## Homo sapiens AGPAT1, 1-acyl-sn-glycerol-3-phosphate acyltransferase alpha (entries 1 to 234 of 469)

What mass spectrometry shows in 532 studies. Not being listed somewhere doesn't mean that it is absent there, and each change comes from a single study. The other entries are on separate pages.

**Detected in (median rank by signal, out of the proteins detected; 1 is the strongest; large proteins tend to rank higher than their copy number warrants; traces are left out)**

* D283 Med cells; rank 640 of 9600 (1 study)
* induced hepatocytes; rank 640 of 5900 (1 study)
* IMR-90 cells; rank 880 of 7500 (1 study)
* medulloblastoma tumor; rank 1100 of 8300 (1 study)
* iPSC-derived neurons; rank 1100 of 6800 (4 studies, 780 to 2000)
* temporal artery; rank 1000 of 4200 (1 study)
* anterior lens capsule; rank 1300 of 5500 (1 study)
* hepatic progenitor cells; rank 1000 of 3400 (1 study)
* CA1 region of hippocampus; rank 1300 of 5300 (1 study)
* occipital artery; rank 1200 of 4200 (1 study)
* Merkel cell carcinoma xenograft tumor (Homo sapiens with Mus musculus); rank 2000 of 11000 (1 study)
* jejunal enterocytes; rank 1500 of 6200 (1 study)
* brain organoids (Homo sapiens with Oropouche virus); rank 1400 of 5200 (1 study)
* midbrain organoids; rank 1600 of 6300 (1 study)
* Calu-3 cells; rank 1800 of 7400 (2 studies, 1500 to 2000)
* iPSC-derived midbrain dopaminergic neurons; rank 1700 of 6800 (2 studies, 1500 to 2000)
* perirhinal cortex; rank 1500 of 4900 (1 study)
* skin tumor; rank 1700 of 6500 (1 study)
* glioblastoma stem cells; rank 1100 of 2500 (1 study)
* breast tumor; rank 1500 of 4600 (3 studies, 740 to 3100)
* entorhinal cortex; rank 1600 of 4800 (1 study)
* hepatocyte-like cells; rank 1300 of 3300 (1 study)
* bile duct; rank 1500 of 4600 (1 study)
* LGG275 astrocytoma cells; rank 1600 of 5300 (1 study)
* diffuse intrinsic pontine glioma cells; rank 1200 of 2600 (1 study)
* dentate gyrus; rank 1600 of 4900 (1 study)
* MD55A3 cells; rank 2100 of 7700 (1 study)
* medulloblastoma; rank 2100 of 7700 (2 studies, 1000 to 3100)
* neurons; rank 1900 of 5800 (1 study)
* jejunal mucosa; rank 2000 of 6400 (1 study)
* intestinal organoid monolayers (Homo sapiens with microbial community); rank 2000 of 6300 (1 study)
* DU145 cells; rank 1900 of 6200 (2 studies, 1900 to 2000)
* temporal cortex; rank 1700 of 4800 (2 studies, 1500 to 2000)
* skin; rank 1700 of 4700 (4 studies, 1600 to 2900)
* mesenchymal stem cells; rank 1700 of 4500 (2 studies, 1700 to 1800)
* cerebral cortex; rank 1900 of 5500 (4 studies, 1600 to 3600)
* Hs 578T cells; rank 2000 of 5800 (1 study)
* skeletal muscle myotubes; rank 1500 of 3400 (2 studies, 1100 to 1900)
* induced neurons; rank 2100 of 6700 (4 studies, 1500 to 3400)
* lung adenocarcinoma cells; rank 2200 of 7100 (2 studies, 1800 to 2600)
* Calu-3 cells (Homo sapiens with Severe acute respiratory syndrome coronavirus 2); rank 2300 of 7400 (3 studies, 1600 to 4100)
* differentiated neural progenitor cells; rank 2000 of 5900 (1 study)
* H460 cells; rank 2200 of 6500 (1 study)
* pericytes; rank 2200 of 6500 (1 study)
* adrenal gland; rank 2300 of 6900 (2 studies, 2000 to 2500)
* dermal fibroblasts; rank 2100 of 5800 (5 studies, 1400 to 2500)
* HEK293T cells (Homo sapiens with Severe acute respiratory syndrome coronavirus 2); rank 2000 of 5200 (1 study)
* THP-1 macrophages; rank 2100 of 5500 (3 studies, 1800 to 2900)
* double-positive cells; rank 2100 of 5800 (1 study)
* iPSC-derived dopaminergic neurons; rank 2600 of 8800 (1 study)
* cardiac fibroblasts; rank 1700 of 3900 (1 study)
* glioblastoma primary cells; rank 1600 of 3200 (1 study)
* 22Rv1 cells; rank 2300 of 6300 (4 studies, 2000 to 2400)
* SH-SY5Y cells; rank 2500 of 7500 (12 studies, middle half 2100 to 4000)
* astrocytes (Homo sapiens with Human immunodeficiency virus 1 with Severe acute respiratory syndrome coronavirus 2); rank 2100 of 5600 (1 study)
* prefrontal cortex; rank 2600 of 8500 (1 study)
* iPSC-derived cortical neurons; rank 2100 of 5500 (2 studies, 1900 to 2400)
* neural stem cells; rank 2600 of 8400 (2 studies, 1900 to 3400)
* iPSC-derived astrocytes; rank 2400 of 6800 (4 studies, 1600 to 3700)
* platelets; rank 1800 of 3800 (2 studies, 1200 to 2400)
* granulosa cells; rank 2200 of 5700 (1 study)
* astrocytes (Homo sapiens with Severe acute respiratory syndrome coronavirus 2); rank 2200 of 5600 (1 study)
* melanoma; rank 2500 of 7300 (3 studies, 1700 to 4000)
* brain; rank 2200 of 5700 (2 studies, 1500 to 3000)
* skin fibroblasts; rank 2100 of 5000 (4 studies, 1600 to 3000)
* NCI-H660 cells; rank 2900 of 9500 (1 study)
* embryonic stem cells; rank 2500 of 7200 (5 studies, 2000 to 4700)
* glioblastoma cells; rank 2500 of 7200 (3 studies, 1400 to 4700)
* PC-3 cells; rank 2600 of 7200 (4 studies, 1900 to 4400)
* HEK293 Flp-In cells; rank 2800 of 8400 (1 study)
* brainstem; rank 1900 of 4000 (1 study)
* induced pluripotent stem cells; rank 2700 of 7700 (10 studies, middle half 2300 to 3500)
* astrocytes; rank 2100 of 4800 (2 studies)
* TT cells; rank 2700 of 8100 (1 study)
* pancreatic islets; rank 2300 of 5800 (2 studies, 1800 to 2800)
* T-REx-293 cells; rank 2600 of 7100 (2 studies, 1900 to 3200)
* Huh7 cells (Homo sapiens with MERS coronavirus); rank 2500 of 6900 (1 study)
* AC16 cells; rank 2500 of 6500 (2 studies, 1700 to 3200)
* white matter; rank 1600 of 2600 (1 study)
* QBI-293 cells; rank 2600 of 7000 (1 study)
* neural progenitor cells; rank 2500 of 6500 (2 studies, 2400 to 2600)
* proximal tubular epithelial cells; rank 2500 of 6400 (1 study)
* HMC3 cells; rank 2800 of 8100 (2 studies, 1600 to 4000)
* kidney; rank 1900 of 3900 (1 study)
* jejunal enteroids; rank 2500 of 6700 (1 study)
* CD4+ T cells; rank 2700 of 7700 (2 studies, 2400 to 3100)
* retinal pigment epithelium; rank 2700 of 7100 (1 study)
* SK-MEL-239 cells; rank 2200 of 4700 (1 study)
* cerebral organoids; rank 2500 of 6100 (6 studies, 1800 to 3200)
* H441 cells; rank 2800 of 7700 (2 studies, 2600 to 3000)
* hippocampus; rank 2300 of 5000 (2 studies, 1600 to 3000)
* meninges; rank 1800 of 3100 (1 study)
* exocrine pancreas; rank 2400 of 5800 (2 studies, 2200 to 2700)
* sperm; rank 2600 of 6300 (2 studies, 1700 to 3400)
* MFM223 and MDA-MB-231 cells; rank 2700 of 6900 (1 study)
* pericytes (Homo sapiens with Human immunodeficiency virus 1 with Severe acute respiratory syndrome coronavirus 2); rank 2600 of 6500 (1 study)
* prostate cancer cells; rank 3200 of 9600 (1 study)
* hepatocytes; rank 2200 of 4500 (5 studies, 2100 to 3200)
* iPSC-derived cardiomyocytes; rank 2600 of 6300 (4 studies, 2200 to 3200)
* BE(2)-C cells; rank 2800 of 7400 (1 study)
* adipocytes; rank 2000 of 3700 (2 studies, 1900 to 2100)
* VL-17A cells; rank 2600 of 6100 (1 study)
* OMM2.3 cells; rank 1900 of 3300 (1 study)
* left ventricle; rank 2800 of 6700 (2 studies, 2700 to 2800)
* WI-38 cells; rank 1700 of 2500 (1 study)
* lung tumor; rank 2800 of 6800 (2 studies, 2700 to 2900)
* bone marrow mesenchymal stromal cells; rank 2400 of 4800 (2 studies, 1600 to 3100)
* hepatic stellate cells; rank 2700 of 6400 (1 study)
* pericytes (Homo sapiens with Severe acute respiratory syndrome coronavirus 2); rank 2800 of 6500 (1 study)
* hippocampal graft (Homo sapiens with Mus musculus); rank 3000 of 7600 (1 study)
* CHLA-266 cells; rank 1800 of 2700 (1 study)
* pluripotent stem cells; rank 2600 of 5600 (1 study)
* HEL cells; rank 2500 of 5500 (1 study)
* cholangiocytes; rank 3000 of 7500 (1 study)
* olfactory bulb; rank 2000 of 3300 (1 study)
* iris; rank 1800 of 2800 (1 study)
* aortic smooth muscle cells; rank 2500 of 5300 (1 study)
* valve interstitial cells; rank 3000 of 7600 (1 study)
* telencephalic organoids; rank 2700 of 5900 (1 study)
* K562 cells; rank 2900 of 7000 (15 studies, middle half 1800 to 3400)
* SK-MEL-28 cells; rank 2900 of 7000 (2 studies, 1800 to 4100)
* lung; rank 3300 of 8800 (3 studies, 2600 to 5300)
* cerebellum; rank 2000 of 3300 (3 studies, 1100 to 2200)
* placenta barrier model; rank 3000 of 7000 (1 study)
* LNCaP cells; rank 2900 of 6400 (4 studies, 2400 to 4400)
* AML blasts; rank 2700 of 5800 (2 studies, 2500 to 3000)
* intestinal epithelial cell monolayers; rank 2700 of 5500 (1 study)
* thoracic aorta; rank 3000 of 6800 (1 study)
* germinal vesicle oocytes; rank 2800 of 6000 (1 study)
* HEK293 cells; rank 3100 of 7100 (25 studies, middle half 2200 to 3500)
* iPSC-derived cardioids; rank 2500 of 4600 (1 study)
* Caco-2 cells (Homo sapiens with Severe acute respiratory syndrome coronavirus 2); rank 3200 of 7400 (1 study)
* aortic valve; rank 2300 of 3800 (1 study)
* cortical organoids; rank 2700 of 5500 (2 studies, 2600 to 2900)
* DAOY cells; rank 2800 of 5900 (2 studies, 2600 to 3100)
* SW1990 cells; rank 3100 of 7000 (1 study)
* Huh7 cells (Homo sapiens with Severe acute respiratory syndrome coronavirus 2); rank 3300 of 7600 (1 study)
* SEM cells; rank 3400 of 8100 (1 study)
* synovial fibroblasts; rank 2900 of 6000 (1 study)
* iPSC-derived cardiomyocyte differentiation culture; rank 2500 of 4400 (1 study)
* Huh7 cells (Homo sapiens with SARS coronavirus); rank 3000 of 6500 (1 study)
* iPSC-derived endothelial cells; rank 3100 of 6700 (1 study)
* skeletal muscle; rank 2600 of 4600 (2 studies, 1900 to 3200)
* primary hepatocytes; rank 2800 of 5400 (2 studies, 2400 to 3200)
* pancreatic neuroendocrine neoplasm; rank 3200 of 7000 (1 study)
* MIA PaCa-2 cells; rank 3100 of 6400 (4 studies, 2800 to 4500)
* osteoblasts; rank 3300 of 7100 (1 study)
* liver metastasis; rank 3300 of 7000 (1 study)
* MDA-MB-231 cells; rank 3100 of 6200 (13 studies, middle half 2500 to 4300)
* iPSC-derived neural cells; rank 3500 of 8300 (1 study)
* kidney tubulointerstitium; rank 3200 of 6800 (1 study)
* 2-cell embryo; rank 3100 of 6100 (1 study)
* osteosarcoma cells; rank 3300 of 7100 (1 study)
* patient-derived tumoroids; rank 3200 of 6600 (1 study)
* HEK293T cells; rank 3300 of 7000 (19 studies, middle half 2900 to 4400)
* peripheral blood leukemia cells; rank 3000 of 5600 (2 studies, 2900 to 3100)
* blood neutrophils; rank 2500 of 4100 (3 studies, 1700 to 3300)
* myocardium; rank 3100 of 6000 (1 study)
* Caco-2 cells; rank 2900 of 5200 (3 studies, 2300 to 3200)
* parietal cortex; rank 2400 of 3700 (1 study)
* HAP1 cells; rank 3400 of 7200 (7 studies, 2300 to 5200)
* right atrial appendage; rank 2500 of 3900 (1 study)
* NCI-H2030 cells; rank 3000 of 5600 (2 studies, 2700 to 3300)
* HFF-1 cells (Homo sapiens with Human betaherpesvirus 5); rank 2900 of 5100 (1 study)
* fibroblasts; rank 3300 of 6800 (5 studies, 1700 to 4500)
* iPSC-derived macrophages; rank 3400 of 7200 (2 studies, 3200 to 3700)
* premotor cortex; rank 2500 of 3700 (1 study)
* A375 cells; rank 3500 of 7400 (6 studies, 2800 to 5700)
* myotubes; rank 2800 of 4800 (1 study)
* 293T cells; rank 3500 of 7600 (1 study)
* iPSC-derived neuronal cells; rank 3600 of 7600 (1 study)
* CD34+ bone marrow cells; rank 2600 of 4100 (1 study)
* 293T cells (Homo sapiens with Severe acute respiratory syndrome coronavirus 2); rank 3600 of 7600 (1 study)
* GSC456 glioblastoma stem cells; rank 3400 of 7000 (1 study)
* giant cell tumor of bone cells; rank 3500 of 7000 (1 study)
* HepG2 cells; rank 3600 of 7700 (13 studies, middle half 3200 to 3700)
* WM239A cells; rank 3500 of 7200 (1 study)
* RKO cells; rank 3500 of 7300 (1 study)
* skull; rank 3000 of 5100 (1 study)
* ovarian tumor; rank 3800 of 8100 (2 studies, 3400 to 4200)
* stem cell-derived cardiomyocyte aggregates; rank 2600 of 4000 (1 study)
* iPSC-derived microglia; rank 3400 of 6700 (2 studies, 2400 to 4500)
* N/TERT-1 keratinocytes; rank 3500 of 6900 (1 study)
* keratinocytes; rank 2600 of 3800 (1 study)
* substantia nigra; rank 3000 of 5000 (2 studies, 2800 to 3200)
* THP-1 cells; rank 3300 of 6100 (6 studies, 1900 to 4400)
* liver; rank 3000 of 4900 (10 studies, middle half 2500 to 3200)
* SK-MEL-2 cells; rank 3500 of 6600 (1 study)
* pancreatic cancer cells; rank 3300 of 5900 (2 studies, 2200 to 4400)
* high-grade glioma; rank 2900 of 4600 (1 study)
* peripheral blood AML blasts; rank 3200 of 5500 (1 study)
* 1BR3-hTERT cells; rank 3700 of 7400 (1 study)
* EGI-1 cells; rank 3300 of 5800 (1 study)
* Huh7 cells; rank 3700 of 7400 (9 studies, middle half 3200 to 4500)
* AML cells; rank 3400 of 6000 (3 studies, 2600 to 4300)
* iPSC-derived astrocytes (Homo sapiens with JC polyomavirus); rank 3800 of 7600 (1 study)
* neutrophils; rank 3100 of 5000 (1 study)
* vertebra bone marrow; rank 3200 of 5400 (1 study)
* H1299 cells; rank 3800 of 7500 (2 studies, 3100 to 4500)
* monocyte-derived macrophages; rank 3300 of 5500 (2 studies, 2900 to 3700)
* PSN1 cells; rank 4200 of 8900 (1 study)
* SU.86.86 cells; rank 3900 of 7900 (1 study)
* MEG-01 cells; rank 3800 of 7300 (2 studies, 2800 to 4900)
* U2OS cells; rank 3700 of 6800 (4 studies, 2900 to 6200)
* bone marrow mesenchymal stem cells; rank 3300 of 5500 (2 studies, 2600 to 4000)
* Ramos cells; rank 3700 of 6800 (1 study)
* frontal cortex; rank 2900 of 4100 (3 studies, 2300 to 4000)
* kidney tubules; rank 3100 of 5000 (1 study)
* KM12SM cells; rank 3700 of 6700 (1 study)
* ARPE-19 cells; rank 4100 of 8300 (1 study)
* T47D cells; rank 3700 of 6900 (1 study)
* kidney organoids; rank 2900 of 4200 (1 study)
* A2780 cells; rank 3900 of 7600 (2 studies, 2800 to 5100)
* CD8+ CAR-T cells; rank 3600 of 6400 (1 study)
* HFFF2 cells; rank 3700 of 6700 (1 study)
* MRC-5 cells; rank 3500 of 5900 (1 study)
* hESC-derived organoids; rank 3900 of 7200 (1 study)
* Ewing sarcoma cells; rank 3900 of 7300 (1 study)
* prostate cancer organoids; rank 3900 of 7100 (1 study)
* fibroblasts (Homo sapiens with Human betaherpesvirus 5); rank 3800 of 6900 (1 study)
* A549 cells; rank 4000 of 7500 (9 studies, middle half 3700 to 4700)
* cardiac organoids; rank 3300 of 5000 (2 studies, 2300 to 4300)
* kidney cortex; rank 3600 of 6200 (1 study)
* MelJuSo cells; rank 3800 of 6700 (1 study)
* enteroids; rank 3700 of 6300 (1 study)
* SW620 cells; rank 3900 of 6800 (3 studies, 3100 to 4900)
* leukemic stem/progenitor cells; rank 4200 of 7800 (1 study)
* cultured cancer cells; rank 4300 of 8300 (1 study)
* Panc-1 cells; rank 4000 of 7200 (4 studies, 3500 to 4700)
* OPM-2 cells; rank 4300 of 8100 (1 study)
* A673 cells; rank 3700 of 5900 (2 studies, 3500 to 3800)
* MCF10A cells; rank 4100 of 7300 (4 studies, 3900 to 5000)
* iPSC-derived midbrain progenitor cells; rank 3900 of 6700 (1 study)
* MRC-5 cells (Homo sapiens with Simian adenovirus Y25 with Severe acute respiratory syndrome coronavirus 2); rank 3700 of 5900 (1 study)